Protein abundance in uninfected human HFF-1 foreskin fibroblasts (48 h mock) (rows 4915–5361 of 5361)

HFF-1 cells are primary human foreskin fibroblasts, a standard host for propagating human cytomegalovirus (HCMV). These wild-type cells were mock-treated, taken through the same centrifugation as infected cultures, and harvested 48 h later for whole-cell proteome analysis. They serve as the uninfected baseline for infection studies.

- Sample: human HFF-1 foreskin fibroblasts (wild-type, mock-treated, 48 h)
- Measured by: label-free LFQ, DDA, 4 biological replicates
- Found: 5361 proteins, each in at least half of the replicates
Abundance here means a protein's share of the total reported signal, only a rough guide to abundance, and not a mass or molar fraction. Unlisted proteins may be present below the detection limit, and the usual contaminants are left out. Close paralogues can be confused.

rank	gene name	description	amount (ppm)
4915	INCENP	Inner centromere protein	3.9
4916	GOLPH3L	Golgi phosphoprotein 3-like	3.9
4917	PDZD8	PDZ domain-containing protein 8	3.8
4918	MEF2D/MEF2A	Myocyte-specific enhancer factor 2D	3.8
4919	IGFBP3	Insulin-like growth factor-binding protein 3	3.8
4920	CFDP1	Craniofacial development protein 1	3.8
4921	SUDS3	Sin3 histone deacetylase corepressor complex component SDS3	3.8
4922	ABCB8	Mitochondrial potassium channel ATP-binding subunit	3.8
4923	TMEM181	Transmembrane protein 181	3.8
4924	WDR45B	WD repeat domain phosphoinositide-interacting protein 3	3.8
4925	SELENOK	Selenoprotein K	3.8
4926	IQSEC1	IQ motif and SEC7 domain-containing protein 1	3.8
4927	CDKAL1	Threonylcarbamoyladenosine tRNA methylthiotransferase	3.8
4928	SMPDL3A	Cyclic GMP-AMP phosphodiesterase SMPDL3A	3.8
4929	PISD	Phosphatidylserine decarboxylase proenzyme, mitochondrial	3.8
4930	BAIAP2L1	BAR/IMD domain-containing adapter protein 2-like 1	3.8
4931	SLC5A3	Sodium/myo-inositol cotransporter	3.8
4932	CENPF	Centromere protein F	3.8
4933	ACTR5	Actin-related protein 5	3.7
4934	BCL7C	B-cell CLL/lymphoma 7 protein family member C	3.7
4935	DIPK2A	Divergent protein kinase domain 2A	3.7
4936	PDCD1LG2	Programmed cell death 1 ligand 2	3.7
4937	CYLD	Ubiquitin carboxyl-terminal hydrolase CYLD	3.7
4938	DDX28	Probable ATP-dependent RNA helicase DDX28	3.7
4939	DAGLB	Diacylglycerol lipase-beta	3.7
4940	PPP2R3A	Serine/threonine-protein phosphatase 2A regulatory subunit B'' subunit alpha	3.7
4941	PIAS1	E3 SUMO-protein ligase PIAS1	3.7
4942	SIRT1	NAD-dependent protein deacetylase sirtuin-1	3.7
4943	ZSWIM8	Zinc finger SWIM domain-containing protein 8	3.7
4944	BAG4	BAG family molecular chaperone regulator 4	3.7
4945	RRM2B	Ribonucleoside-diphosphate reductase subunit M2 B	3.7
4946	RMND1	Required for meiotic nuclear division protein 1 homolog	3.7
4947	DNTTIP1	Deoxynucleotidyltransferase terminal-interacting protein 1	3.7
4948	SMURF2	E3 ubiquitin-protein ligase SMURF2	3.7
4949	HDDC3	Guanosine-3',5'-bis(diphosphate) 3'-pyrophosphohydrolase MESH1	3.7
4950	NCOA6	Nuclear receptor coactivator 6	3.7
4951	RMC1	Regulator of MON1-CCZ1 complex	3.7
4952	UBE2R2	Ubiquitin-conjugating enzyme E2 R2	3.7
4953	CTNNAL1	Alpha-catulin	3.7
4954	AP4E1	AP-4 complex subunit epsilon-1	3.6
4955	ABHD6	Monoacylglycerol lipase ABHD6	3.6
4956	DCBLD2	Discoidin, CUB and LCCL domain-containing protein 2	3.6
4957	CDC42EP5	Cdc42 effector protein 5	3.6
4958	SMN1	Survival motor neuron protein	3.6
4959	TRIM24	Transcription intermediary factor 1-alpha	3.6
4960	DHX32	Putative pre-mRNA-splicing factor ATP-dependent RNA helicase DHX32	3.6
4961	TPCN1	Two pore channel protein 1	3.6
4962	MCUR1	Mitochondrial calcium uniporter regulator 1	3.6
4963	DPF3	Zinc finger protein DPF3	3.6
4964	ROR2	Tyrosine-protein kinase transmembrane receptor ROR2	3.6
4965	MRPS24	Small ribosomal subunit protein uS3m	3.6
4966	R3HDM1	R3H domain-containing protein 1	3.6
4967	LETMD1	LETM1 domain-containing protein 1	3.6
4968	COA4	Cytochrome c oxidase assembly factor 4 homolog, mitochondrial	3.6
4969	FAM83G	Protein FAM83G	3.6
4970	RPP38	Ribonuclease P protein subunit p38	3.6
4971	RAB29	Ras-related protein Rab-7L1	3.6
4972	CDYL	Chromodomain Y-like protein	3.5
4973	CCNDBP1	Cyclin-D1-binding protein 1	3.5
4974	AGPAT4	1-acyl-sn-glycerol-3-phosphate acyltransferase delta	3.5
4975	WDR91	WD repeat-containing protein 91	3.5
4976	SAMD9L	Sterile alpha motif domain-containing protein 9-like	3.5
4977	TTC28	Tetratricopeptide repeat protein 28	3.5
4978	XPNPEP3	Xaa-Pro aminopeptidase 3	3.5
4979	SMARCAD1	SWI/SNF-related matrix-associated actin-dependent regulator of chromatin subfamily A containing DEAD/H box 1	3.5
4980	COG8	Conserved oligomeric Golgi complex subunit 8	3.5
4981	EDEM2	ER degradation-enhancing alpha-mannosidase-like protein 2	3.5
4982	PRMT9	Protein arginine N-methyltransferase 9	3.5
4983	GTF2H4	General transcription factor IIH subunit 4	3.4
4984	DGAT1	Diacylglycerol O-acyltransferase 1	3.4
4985	DDX49	Probable ATP-dependent RNA helicase DDX49	3.4
4986	ARSK	Arylsulfatase K	3.4
4987	WDR37	WD repeat-containing protein 37	3.4
4988	ASAP2	Arf-GAP with SH3 domain, ANK repeat and PH domain-containing protein 2	3.4
4989	MRGBP	MRG/MORF4L-binding protein	3.4
4990	PFKFB3	6-phosphofructo-2-kinase/fructose-2,6-bisphosphatase 3	3.4
4991	HAUS5	HAUS augmin-like complex subunit 5	3.4
4992	DPYD	Dihydropyrimidine dehydrogenase [NADP(+)]	3.4
4993	MAU2	MAU2 chromatid cohesion factor homolog	3.4
4994	PHF23	PHD finger protein 23	3.4
4995	MB21D2	Nucleotidyltransferase MB21D2	3.4
4996	PHLDA2	Pleckstrin homology-like domain family A member 2	3.4
4997	MEA1	Male-enhanced antigen 1	3.4
4998	UBL5	Ubiquitin-like protein 5	3.4
4999	EPB41	Protein 4.1	3.3
5000	SP110	Sp110 nuclear body protein	3.3
5001	CORO2B	Coronin-2B	3.3
5002	ERCC5	DNA excision repair protein ERCC-5	3.3
5003	MTARC2	Mitochondrial amidoxime reducing component 2	3.3
5004	PCIF1	mRNA (2'-O-methyladenosine-N(6)-)-methyltransferase	3.3
5005	GRPEL2	GrpE protein homolog 2, mitochondrial	3.3
5006	HELLS	Lymphoid-specific helicase	3.3
5007	XXYLT1	Xyloside xylosyltransferase 1	3.3
5008	ING3	Inhibitor of growth protein 3	3.3
5009	DENND3	DENN domain-containing protein 3	3.3
5010	COPRS	Coordinator of PRMT5 and differentiation stimulator	3.3
5011	CPZ	Carboxypeptidase Z	3.3
5012	ZMYM2	Zinc finger MYM-type protein 2	3.3
5013	TAF9B	Transcription initiation factor TFIID subunit 9B	3.3
5014	PEX10	Peroxisome biogenesis factor 10	3.2
5015	ZMIZ2/ZMIZ1	Zinc finger MIZ domain-containing protein 2	3.2
5016	MROH1	Maestro heat-like repeat-containing protein family member 1	3.2
5017	VCAN	Versican core protein	3.2
5018	C19orf25	UPF0449 protein C19orf25	3.2
5019	CEND1	Cell cycle exit and neuronal differentiation protein 1	3.2
5020	PTAR1	Protein prenyltransferase alpha subunit repeat-containing protein 1	3.2
5021	PDCL	Phosducin-like protein	3.2
5022	DVL3	Segment polarity protein dishevelled homolog DVL-3	3.2
5023	PNKD	Probable thioesterase PNKD	3.2
5024	BAZ2A	Bromodomain adjacent to zinc finger domain protein 2A	3.2
5025	GTF3C2	General transcription factor 3C polypeptide 2	3.2
5026	DNAJC21	DnaJ homolog subfamily C member 21	3.1
5027	IER3IP1	Immediate early response 3-interacting protein 1	3.1
5028	BMI1	Polycomb complex protein BMI-1	3.1
5029	EPHB2	Ephrin type-B receptor 2	3.1
5030	BLOC1S3	Biogenesis of lysosome-related organelles complex 1 subunit 3	3.1
5031	MALSU1	Mitochondrial assembly of ribosomal large subunit protein 1	3.1
5032	SARM1	NAD(+) hydrolase SARM1	3.1
5033	HMGCR	3-hydroxy-3-methylglutaryl-coenzyme A reductase	3.1
5034	PLXNA3	Plexin-A3	3.1
5035	TOP3B	DNA topoisomerase 3-beta-1	3.1
5036	CAND2	Cullin-associated NEDD8-dissociated protein 2	3.1
5037	CHTF18	Chromosome transmission fidelity protein 18 homolog	3.1
5038	CACHD1	VWFA and cache domain-containing protein 1	3.1
5039	LIN54	Protein lin-54 homolog	3.1
5040	SEMA5A	Semaphorin-5A	3.1
5041	LRRC8D	Volume-regulated anion channel subunit LRRC8D	3
5042	MINDY3	Ubiquitin carboxyl-terminal hydrolase MINDY-3	3
5043	RBMS3	RNA-binding motif, single-stranded-interacting protein 3	3
5044	INTS12	Integrator complex subunit 12	3
5045	FXN	Frataxin, mitochondrial	3
5046	PTCD1	Pentatricopeptide repeat-containing protein 1, mitochondrial	3
5047	C12orf57	Protein C10	3
5048	OLFML3	Olfactomedin-like protein 3	3
5049	RNGTT	mRNA-capping enzyme	3
5050	TTI1	TELO2-interacting protein 1 homolog	3
5051	ERCC6	DNA excision repair protein ERCC-6	3
5052	EGLN1	Egl nine homolog 1	3
5053	FBXO4	F-box only protein 4	2.9
5054	MADD	MAP kinase-activating death domain protein	2.9
5055	METTL13	eEF1A lysine and N-terminal methyltransferase	2.9
5056	BRAT1	Integrator complex assembly factor BRAT1	2.9
5057	YY1	Transcriptional repressor protein YY1	2.9
5058	PHKG2	Phosphorylase b kinase gamma catalytic chain, liver/testis isoform	2.9
5059	PRIM2	DNA primase large subunit	2.9
5060	PTPMT1	Phosphatidylglycerophosphatase and protein-tyrosine phosphatase 1	2.9
5061	SNX7	Sorting nexin-7	2.9
5062	SMG1	Serine/threonine-protein kinase SMG1	2.9
5063	BMPR2	Bone morphogenetic protein receptor type-2	2.9
5064	WWTR1	WW domain-containing transcription regulator protein 1	2.9
5065	MBD1	Methyl-CpG-binding domain protein 1	2.9
5066	RP9	Retinitis pigmentosa 9 protein	2.9
5067	ZNF593	Zinc finger protein 593	2.9
5068	MYO19	Unconventional myosin-XIX	2.8
5069	UBE2T	Ubiquitin-conjugating enzyme E2 T	2.8
5070	C1orf174	UPF0688 protein C1orf174	2.8
5071	MRPL30	Large ribosomal subunit protein uL30m	2.8
5072	MVB12A	Multivesicular body subunit 12A	2.8
5073	CDK16	Cyclin-dependent kinase 16	2.8
5074	REPIN1	DNA-binding protein REPIN1	2.8
5075	CLP1	Polyribonucleotide 5'-hydroxyl-kinase Clp1	2.8
5076	TDP1	Tyrosyl-DNA phosphodiesterase 1	2.8
5077	NEPRO	Nucleolus and neural progenitor protein	2.8
5078	SLC16A7	Monocarboxylate transporter 2	2.8
5079	MBNL2	Muscleblind-like protein 2	2.8
5080	GALT	Galactose-1-phosphate uridylyltransferase	2.8
5081	MCUB	Calcium uniporter regulatory subunit MCUb, mitochondrial	2.8
5082	DHX33	ATP-dependent RNA helicase DHX33	2.8
5083	SH3D19	SH3 domain-containing protein 19	2.8
5084	NR2C2AP	Nuclear receptor 2C2-associated protein	2.8
5085	LTBP3	Latent-transforming growth factor beta-binding protein 3	2.8
5086	TAB2	TGF-beta-activated kinase 1 and MAP3K7-binding protein 2	2.8
5087	GPT2	Alanine aminotransferase 2	2.8
5088	CPEB4	Cytoplasmic polyadenylation element-binding protein 4	2.7
5089	ARMC6	Armadillo repeat-containing protein 6	2.7
5090	TRAPPC6B	Trafficking protein particle complex subunit 6B	2.7
5091	AK6	Adenylate kinase isoenzyme 6	2.7
5092	TMA16	Translation machinery-associated protein 16	2.7
5093	UNK	RING finger protein unkempt homolog	2.7
5094	DHDDS	Dehydrodolichyl diphosphate synthase complex subunit DHDDS	2.7
5095	TULP3	Tubby-related protein 3	2.7
5096	KIF14	Kinesin-like protein KIF14	2.7
5097	MED18	Mediator of RNA polymerase II transcription subunit 18	2.7
5098	MASTL	Serine/threonine-protein kinase greatwall	2.7
5099	L3MBTL3	Lethal(3)malignant brain tumor-like protein 3	2.6
5100	NRDE2	Nuclear exosome regulator NRDE2	2.6
5101	DCAF1	DDB1- and CUL4-associated factor 1	2.6
5102	SLC15A4	Solute carrier family 15 member 4	2.6
5103	GPATCH4	G patch domain-containing protein 4	2.6
5104	JUN	Transcription factor Jun	2.6
5105	RNF25	E3 ubiquitin-protein ligase RNF25	2.6
5106	PNPLA8	Calcium-independent phospholipase A2-gamma	2.6
5107	WDFY3	WD repeat and FYVE domain-containing protein 3	2.6
5108	PPP2R5B	Serine/threonine-protein phosphatase 2A 56 kDa regulatory subunit beta isoform	2.6
5109	PHC2	Polyhomeotic-like protein 2	2.6
5110	ALG12	Dol-P-Man:Man(7)GlcNAc(2)-PP-Dol alpha-1,6-mannosyltransferase	2.6
5111	CDR2L	Cerebellar degeneration-related protein 2-like	2.5
5112	LRRC20	Leucine-rich repeat-containing protein 20	2.5
5113	B3GNT9	UDP-GlcNAc:betaGal beta-1,3-N-acetylglucosaminyltransferase 9	2.5
5114	F8A1	40-kDa huntingtin-associated protein	2.5
5115	MLLT11	Protein AF1q	2.5
5116	AS3MT	Arsenite methyltransferase	2.5
5117	FASTKD5	FAST kinase domain-containing protein 5, mitochondrial	2.5
5118	MRPS18C	Small ribosomal subunit protein bS18m	2.5
5119	ARAF	Serine/threonine-protein kinase A-Raf	2.5
5120	SLC39A11	Zinc transporter ZIP11	2.5
5121	TMEM259	Membralin	2.5
5122	MED10	Mediator of RNA polymerase II transcription subunit 10	2.5
5123	KIF22	Kinesin-like protein KIF22	2.5
5124	PIP4P1	Type 1 phosphatidylinositol 4,5-bisphosphate 4-phosphatase	2.5
5125	CAMSAP1	Calmodulin-regulated spectrin-associated protein 1	2.5
5126	KIF1C	Kinesin-like protein KIF1C	2.4
5127	LPIN1	Phosphatidate phosphatase LPIN1	2.4
5128	NRP2	Neuropilin-2	2.4
5129	RBMX2	RNA-binding motif protein, X-linked 2	2.4
5130	THAP11	THAP domain-containing protein 11	2.4
5131	EMC9	ER membrane protein complex subunit 9	2.4
5132	UPP1	Uridine phosphorylase 1	2.4
5133	YTHDF1	YTH domain-containing family protein 1	2.4
5134	B4GALT5	Beta-1,4-galactosyltransferase 5	2.4
5135	EEPD1	Endonuclease/exonuclease/phosphatase family domain-containing protein 1	2.4
5136	SHFL	Shiftless antiviral inhibitor of ribosomal frameshifting protein	2.4
5137	GEMIN6	Gem-associated protein 6	2.4
5138	TRAF2	TNF receptor-associated factor 2	2.4
5139	HELZ	Probable helicase with zinc finger domain	2.4
5140	PKIG	cAMP-dependent protein kinase inhibitor gamma	2.4
5141	TIMM21	Mitochondrial import inner membrane translocase subunit Tim21	2.4
5142	P2RX4	P2X purinoceptor 4	2.4
5143	DPY19L4	Probable C-mannosyltransferase DPY19L4	2.4
5144	HDAC3	Histone deacetylase 3	2.4
5145	C19orf53	Leydig cell tumor 10 kDa protein homolog	2.4
5146	NUSAP1	Nucleolar and spindle-associated protein 1	2.3
5147	EPHB4	Ephrin type-B receptor 4	2.3
5148	NAAA	N-acylethanolamine-hydrolyzing acid amidase	2.3
5149	RAB2B	Ras-related protein Rab-2B	2.3
5150	TSPAN9	Tetraspanin-9	2.3
5151	ATPAF2	ATP synthase mitochondrial F1 complex assembly factor 2	2.3
5152	BLOC1S1	Biogenesis of lysosome-related organelles complex 1 subunit 1	2.3
5153	ATF6B	Cyclic AMP-dependent transcription factor ATF-6 beta	2.3
5154	RUFY3	Protein RUFY3	2.3
5155	YRDC	Threonylcarbamoyl-AMP synthase	2.3
5156	PTEN	Phosphatidylinositol 3,4,5-trisphosphate 3-phosphatase and dual-specificity protein phosphatase PTEN	2.3
5157	OXSM	3-oxoacyl-[acyl-carrier-protein] synthase, mitochondrial	2.3
5158	RCOR3	REST corepressor 3	2.3
5159	ATP13A3	Polyamine-transporting ATPase 13A3	2.3
5160	DDA1	DET1- and DDB1-associated protein 1	2.3
5161	SMARCD3	SWI/SNF-related matrix-associated actin-dependent regulator of chromatin subfamily D member 3	2.3
5162	TAF1	Transcription initiation factor TFIID subunit 1	2.2
5163	SLC12A7	Solute carrier family 12 member 7	2.2
5164	TBCEL	Tubulin-specific chaperone cofactor E-like protein	2.2
5165	FHIP2B	FHF complex subunit HOOK-interacting protein 2B	2.2
5166	HELZ2	3'-5' exoribonuclease HELZ2	2.2
5167	TMEM62	Transmembrane protein 62	2.2
5168	VAMP4	Vesicle-associated membrane protein 4	2.2
5169	PSTPIP2	Proline-serine-threonine phosphatase-interacting protein 2	2.2
5170	POLR2D	DNA-directed RNA polymerase II subunit RPB4	2.2
5171	TREX1	Three-prime repair exonuclease 1	2.2
5172	ATP7A	Copper-transporting ATPase 1	2.2
5173	PAAF1	Proteasomal ATPase-associated factor 1	2.2
5174	ACAD8	Isobutyryl-CoA dehydrogenase, mitochondrial	2.1
5175	IRS1	Insulin receptor substrate 1	2.1
5176	BLOC1S4	Biogenesis of lysosome-related organelles complex 1 subunit 4	2.1
5177	TAPBPL	Tapasin-related protein	2.1
5178	NSD2	Histone-lysine N-methyltransferase NSD2	2.1
5179	PLXNA2	Plexin-A2	2.1
5180	DENND1A	DENN domain-containing protein 1A	2.1
5181	TGFBRAP1	Transforming growth factor-beta receptor-associated protein 1	2.1
5182	OCIAD2	OCIA domain-containing protein 2	2.1
5183	RPP25	Ribonuclease P protein subunit p25	2.1
5184	TEP1	Telomerase protein component 1	2.1
5185	NEMP1	Nuclear envelope integral membrane protein 1	2.1
5186	UBE3B	Ubiquitin-protein ligase E3B	2.1
5187	SDHAF4	Succinate dehydrogenase assembly factor 4, mitochondrial	2.1
5188	RBM38/RBM24	RNA-binding protein 38	2.1
5189	POLR3D	DNA-directed RNA polymerase III subunit RPC4	2.1
5190	JPH2	Junctophilin-2	2.1
5191	MPHOSPH6	M-phase phosphoprotein 6	2.1
5192	EFHD1	EF-hand domain-containing protein D1	2.1
5193	NTAN1	Protein N-terminal asparagine amidohydrolase	2.1
5194	BCAR3	Breast cancer anti-estrogen resistance protein 3	2.1
5195	PDE1C	Dual specificity calcium/calmodulin-dependent 3',5'-cyclic nucleotide phosphodiesterase 1C	2
5196	STARD3NL	STARD3 N-terminal-like protein	2
5197	MLLT1	Protein ENL	2
5198	AKT1S1	Proline-rich AKT1 substrate 1	2
5199	MRFAP1	MORF4 family-associated protein 1	2
5200	PACS2	Phosphofurin acidic cluster sorting protein 2	2
5201	SESTD1	SEC14 domain and spectrin repeat-containing protein 1	2
5202	UNC119B	Protein unc-119 homolog B	2
5203	ORC2	Origin recognition complex subunit 2	2
5204	MGAT5	Alpha-1,6-mannosylglycoprotein 6-beta-N-acetylglucosaminyltransferase A	2
5205	SMYD5	Protein-lysine N-trimethyltransferase SMYD5	2
5206	YEATS4	YEATS domain-containing protein 4	2
5207	PITPNM1	Membrane-associated phosphatidylinositol transfer protein 1	2
5208	ELF1	ETS-related transcription factor Elf-1	2
5209	PPOX	Protoporphyrinogen oxidase	1.9
5210	TSC1	Hamartin	1.9
5211	INPP4A	Inositol polyphosphate-4-phosphatase type I A	1.9
5212	POMK	Protein O-mannose kinase	1.9
5213	CXCL12	Stromal cell-derived factor 1	1.9
5214	JMJD6	Bifunctional arginine demethylase and lysyl-hydroxylase JMJD6	1.9
5215	TMLHE	Trimethyllysine dioxygenase, mitochondrial	1.9
5216	TBC1D8B	TBC1 domain family member 8B	1.9
5217	TRAF6	TNF receptor-associated factor 6	1.9
5218	LZTR1	Leucine-zipper-like transcriptional regulator 1	1.8
5219	AMOTL2	Angiomotin-like protein 2	1.8
5220	GAP43	Neuromodulin	1.8
5221	MKRN2	E3 ubiquitin-protein ligase makorin-2	1.8
5222	ANAPC5	Anaphase-promoting complex subunit 5	1.8
5223	TMEM179B	Transmembrane protein 179B	1.8
5224	PDXP	Chronophin	1.8
5225	SLC2A3/SLC2A14	Solute carrier family 2, facilitated glucose transporter member 3	1.8
5226	GNPTG	N-acetylglucosamine-1-phosphotransferase subunit gamma	1.8
5227	TTC5	Tetratricopeptide repeat protein 5	1.8
5228	BSCL2	Seipin	1.8
5229	CEP41	Centrosomal protein of 41 kDa	1.8
5230	POLRMT	DNA-directed RNA polymerase, mitochondrial	1.8
5231	EP300	Histone acetyltransferase p300	1.8
5232	GPC6	Glypican-6	1.8
5233	TCF20	Transcription factor 20	1.7
5234	PHLDA3	Pleckstrin homology-like domain family A member 3	1.7
5235	CLCN3	H(+)/Cl(-) exchange transporter 3	1.7
5236	VAMP2	Vesicle-associated membrane protein 2	1.7
5237	TBCK	TBC domain-containing protein kinase-like protein	1.7
5238	RNF5	E3 ubiquitin-protein ligase RNF5	1.7
5239	DMAC2L	ATP synthase subunit s, mitochondrial	1.7
5240	SMIM20	Small integral membrane protein 20	1.7
5241	APOBEC3G	DNA dC->dU-editing enzyme APOBEC-3G	1.7
5242	PBLD	Phenazine biosynthesis-like domain-containing protein	1.7
5243	NGLY1	Peptide-N(4)-(N-acetyl-beta-glucosaminyl)asparagine amidase	1.7
5244	HIRIP3	HIRA-interacting protein 3	1.7
5245	FBXW11	F-box/WD repeat-containing protein 11	1.7
5246	ALDH3B1	Aldehyde dehydrogenase family 3 member B1	1.7
5247	NDUFB2	NADH dehydrogenase [ubiquinone] 1 beta subcomplex subunit 2, mitochondrial	1.7
5248	HECW2	E3 ubiquitin-protein ligase HECW2	1.7
5249	DOP1B	Protein DOP1B	1.6
5250	KANK1	KN motif and ankyrin repeat domain-containing protein 1	1.6
5251	CRBN	Protein cereblon	1.6
5252	ANGPTL2	Angiopoietin-related protein 2	1.6
5253	PHAF1	Phagosome assembly factor 1	1.6
5254	SARAF	Store-operated calcium entry-associated regulatory factor	1.6
5255	ATP11B	Phospholipid-transporting ATPase IF	1.6
5256	TTI2	TELO2-interacting protein 2	1.6
5257	ST3GAL1	CMP-N-acetylneuraminate-beta-galactosamide-alpha-2,3-sialyltransferase 1	1.6
5258	PI4K2B	Phosphatidylinositol 4-kinase type 2-beta	1.6
5259	GINS3	DNA replication complex GINS protein PSF3	1.6
5260	HMGN3	High mobility group nucleosome-binding domain-containing protein 3	1.6
5261	CHAF1A	Chromatin assembly factor 1 subunit A	1.6
5262	BOD1	Biorientation of chromosomes in cell division protein 1	1.6
5263	FBXW8	F-box/WD repeat-containing protein 8	1.6
5264	NFKBIB	NF-kappa-B inhibitor beta	1.6
5265	TSC22D2	TSC22 domain family protein 2	1.6
5266	NFATC2IP	NFATC2-interacting protein	1.6
5267	MT-CYB	Cytochrome b	1.6
5268	CRYBG3	Very large A-kinase anchor protein	1.6
5269	SDR39U1	Epimerase family protein SDR39U1	1.5
5270	TEFM	Transcription elongation factor, mitochondrial	1.5
5271	TOMM6	Mitochondrial import receptor subunit TOM6 homolog	1.5
5272	MON1B	Vacuolar fusion protein MON1 homolog B	1.5
5273	OSMR	Oncostatin-M-specific receptor subunit beta	1.5
5274	ACOX2	Peroxisomal acyl-coenzyme A oxidase 2	1.5
5275	STRA6	Receptor for retinol uptake STRA6	1.5
5276	SPAG5	Sperm-associated antigen 5	1.5
5277	EZH2	Histone-lysine N-methyltransferase EZH2	1.5
5278	HUS1	Checkpoint protein HUS1	1.5
5279	RNF11	RING finger protein 11	1.5
5280	HSCB	Iron-sulfur cluster co-chaperone protein HscB	1.5
5281	ANAPC4	Anaphase-promoting complex subunit 4	1.5
5282	ARHGAP22	Rho GTPase-activating protein 22	1.5
5283	LRRC1	Leucine-rich repeat-containing protein 1	1.4
5284	TMCO4	Transmembrane and coiled-coil domain-containing protein 4	1.4
5285	ZMYM3	Zinc finger MYM-type protein 3	1.4
5286	MFSD5	Molybdate-anion transporter	1.4
5287	BOLA3	BolA-like protein 3	1.4
5288	KCNAB2	Voltage-gated potassium channel subunit beta-2	1.4
5289	PXMP4	Peroxisomal membrane protein 4	1.4
5290	TK2	Thymidine kinase 2, mitochondrial	1.4
5291	CCDC127	Coiled-coil domain-containing protein 127	1.4
5292	RABGAP1L	Rab GTPase-activating protein 1-like	1.4
5293	SV2A	Synaptic vesicle glycoprotein 2A	1.4
5294	WDR62	WD repeat-containing protein 62	1.4
5295	ACSS3	Acyl-CoA synthetase short-chain family member 3, mitochondrial	1.4
5296	ELL	RNA polymerase II elongation factor ELL	1.4
5297	EXOC6	Exocyst complex component 6	1.4
5298	TUT1	Speckle targeted PIP5K1A-regulated poly(A) polymerase	1.4
5299	CKAP2	Cytoskeleton-associated protein 2	1.4
5300	FLCN	Folliculin	1.4
5301	TRMT2A	tRNA (uracil-5-)-methyltransferase homolog A	1.4
5302	ITGA8	Integrin alpha-8	1.4
5303	ZBTB21	Zinc finger and BTB domain-containing protein 21	1.4
5304	HPS6	BLOC-2 complex member HPS6	1.3
5305	TNRC6A	Trinucleotide repeat-containing gene 6A protein	1.3
5306	MEN1	Menin	1.3
5307	ASB6	Ankyrin repeat and SOCS box protein 6	1.3
5308	CDC20	Cell division cycle protein 20 homolog	1.3
5309	ZEB2	Zinc finger E-box-binding homeobox 2	1.3
5310	SLC39A6	Zinc transporter ZIP6	1.3
5311	PPP3CC	Serine/threonine-protein phosphatase 2B catalytic subunit gamma isoform	1.3
5312	CDK8	Cyclin-dependent kinase 8	1.3
5313	LAMA2	Laminin subunit alpha-2	1.3
5314	ZNF592	Zinc finger protein 592	1.3
5315	DNAJB14	DnaJ homolog subfamily B member 14	1.3
5316	DDX60	Probable ATP-dependent RNA helicase DDX60	1.3
5317	ZNRF2	E3 ubiquitin-protein ligase ZNRF2	1.3
5318	TIMM8B	Mitochondrial import inner membrane translocase subunit Tim8 B	1.3
5319	GRK6	G protein-coupled receptor kinase 6	1.2
5320	DHODH	Dihydroorotate dehydrogenase (quinone), mitochondrial	1.2
5321	ATF6	Cyclic AMP-dependent transcription factor ATF-6 alpha	1.2
5322	ANK3	Ankyrin-3	1.2
5323	SNX21	Sorting nexin-21	1.2
5324	C6orf89	Bombesin receptor-activated protein C6orf89	1.2
5325	IFT74	Intraflagellar transport protein 74 homolog	1.2
5326	ZFX/ZFY/ZNF711	Zinc finger X-chromosomal protein	1.2
5327	PAMR1	Inactive serine protease PAMR1	1.2
5328	UST	Uronyl 2-sulfotransferase	1.2
5329	NEO1	Neogenin	1.2
5330	HFE	Hereditary hemochromatosis protein	1.2
5331	BLOC1S5	Biogenesis of lysosome-related organelles complex 1 subunit 5	1.1
5332	LENG1	Leukocyte receptor cluster member 1	1.1
5333	DHX35	Probable ATP-dependent RNA helicase DHX35	1.1
5334	DGKZ	Diacylglycerol kinase zeta	1.1
5335	HMGN5	High mobility group nucleosome-binding domain-containing protein 5	1.1
5336	HDAC6	Protein deacetylase HDAC6	1.1
5337	PARL	Presenilin-associated rhomboid-like protein, mitochondrial	1
5338	REEP6	Receptor expression-enhancing protein 6	1
5339	LTBP2	Latent-transforming growth factor beta-binding protein 2	1
5340	RNASEH1	Ribonuclease H1	1
5341	TAF12	Transcription initiation factor TFIID subunit 12	1
5342	BAP1	Ubiquitin carboxyl-terminal hydrolase BAP1	0.99
5343	MLPH	Melanophilin	0.96
5344	NSMCE3	Non-structural maintenance of chromosomes element 3 homolog	0.95
5345	KCTD9	BTB/POZ domain-containing protein KCTD9	0.94
5346	KIAA0319L	Dyslexia-associated protein KIAA0319-like protein	0.93
5347	EVI5L	EVI5-like protein	0.91
5348	ZNF532	Zinc finger protein 532	0.88
5349	RPL37	Large ribosomal subunit protein eL37	0.87
5350	FBXL8	F-box/LRR-repeat protein 8	0.84
5351	IMPA2	Inositol monophosphatase 2	0.84
5352	ABHD5	1-acylglycerol-3-phosphate O-acyltransferase ABHD5	0.84
5353	TNIP1	TNFAIP3-interacting protein 1	0.82
5354	SEMA4C	Semaphorin-4C	0.8
5355	CIR1	Corepressor interacting with RBPJ 1	0.7
5356	HLA-F	HLA class I histocompatibility antigen, alpha chain F	0.66
5357	HERPUD1	Homocysteine-responsive endoplasmic reticulum-resident ubiquitin-like domain member 1 protein	0.61
5358	PHF21A	PHD finger protein 21A	0.6
5359	DMXL1	DmX-like protein 1	0.59
5360	STX3	Syntaxin-3	0.56
5361	KIAA1143	Uncharacterized protein KIAA1143	0.5